Ear skin lipids in 4-week-old Jak1 gain-of-function (Spade) versus wild-type mice

Ears were compared between Spade mice and wild-type mice at 4 weeks of age by untargeted LC-MS/MS lipidomics. Spade mice carry an activating point mutation in Jak1 and later develop atopic-like dermatitis. At 4 weeks the skin looks almost normal, but transepidermal water loss is already raised. Ceramides with a dihydro sphingoid base (written 18:0;O2 or 17:0;O2) and a nonhydroxy fatty acid are the Cer[NDS] class.

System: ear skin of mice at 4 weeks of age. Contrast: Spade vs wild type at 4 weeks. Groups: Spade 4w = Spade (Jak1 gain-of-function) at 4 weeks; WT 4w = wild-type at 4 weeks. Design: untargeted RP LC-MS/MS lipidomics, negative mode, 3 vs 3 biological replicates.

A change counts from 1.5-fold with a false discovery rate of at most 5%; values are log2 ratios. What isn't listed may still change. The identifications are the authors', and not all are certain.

Of 472 compounds tested, 17 were higher and 28 lower in “Spade 4w” than in “WT 4w”.

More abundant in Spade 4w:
CerEOS 62:1 — +2.2, 3/3 agree
CerEOS 64:1 — +1.9, 3/3 agree
FA 22:0 — +1.1, 3/3 agree
Cer 17:1;O2/20:0 — +1.1, 3/3 agree
PC 23:0_18:2 — +1.0, 3/3 agree
CerEOS 68:4 — +0.8, 3/3 agree
Cer 17:1;O2/20:0;O — +0.8, 3/3 agree
Cer 18:0;O3/17:0;O — +0.7, 3/3 agree
LPC 21:0 — +0.7, 3/3 agree
Cer 18:0;O3/16:0;O — +0.7, 3/3 agree
CerEOS 66:3 — +0.7, 3/3 agree
CerEOS 67:4 — +0.7, 3/3 agree
LPC 22:0 — +0.7, 3/3 agree
CerEOS 65:3 — +0.6, 3/3 agree
LPC 20:0 — +0.6, 3/3 agree
PC 17:0_18:1 — +0.6, 3/3 agree
CerEOS 70:4 — +0.6, 3/3 agree

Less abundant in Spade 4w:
Cer 18:0;O2/28:0 — -4.1, 3/3 agree
Cer 17:0;O2/28:0 — -3.2, 3/3 agree
Cer 17:0;O2/26:0 — -3.0, 3/3 agree
Cer 18:0;O2/26:0 — -2.8, 3/3 agree
Cer 17:0;O2/26:0;O — -2.3, 3/3 agree
Cer 17:0;O2/24:0 — -2.1, 3/3 agree
Cer 16:0;O2/26:0 — -2.0, 3/3 agree
Cer 18:0;O2/26:0;O — -1.8, 3/3 agree
FAHFA 18:2/32:1 — -1.7, 3/3 agree
Cer 18:0;O2/16:0;O — -1.6, 3/3 agree
Cer 17:1;O2/30:0;O — -1.6, 3/3 agree
FAHFA 18:2/24:0 — -1.5, 3/3 agree
Cer 19:0;O2/23:0;O — -1.3, 3/3 agree
Cer 17:0;O2/16:0;O — -1.3, 3/3 agree
FAHFA 18:2/26:0 — -1.3, 3/3 agree
CerEOS 61:3 — -1.0, 3/3 agree
Cer 17:0;O3/24:0 — -1.0, 3/3 agree
Cer 16:0;O2/16:0;O — -0.9, 3/3 agree
FA 34:2 — -0.9, 3/3 agree
PC 20:2_20:4 — -0.8, 3/3 agree
FAHFA 18:2/36:2 — -0.8, 3/3 agree
FAHFA 18:2/34:2 — -0.8, 3/3 agree
PI 16:0_22:6 — -0.8, 3/3 agree
Cer 17:1;O2/26:0;O — -0.7, 3/3 agree
Cer 18:0;O2/22:0 — -0.7, 3/3 agree
Cer 18:1;O2/28:0;O — -0.6, 3/3 agree
Cer 18:1;O2/36:2 — -0.6, 3/3 agree

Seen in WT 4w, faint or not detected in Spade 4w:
Cer 18:0;O2/30:0 — 3/3 replicates

The decreases are dominated by dihydroceramides with C24–C28 fatty acids. The largest measured fall is Cer 18:0;O2/28:0, down 17-fold, and Cer 18:0;O2/30:0 is detected only in wild-type ears. This fits increased desaturation of the dihydro base to sphingosine before any visible disease. Some acylceramides rise (CerEOS 62:1 up 4.7-fold, CerEOS 64:1 up 3.6-fold), and saturated lysophosphatidylcholines (LPC 20:0–22:0) rise modestly.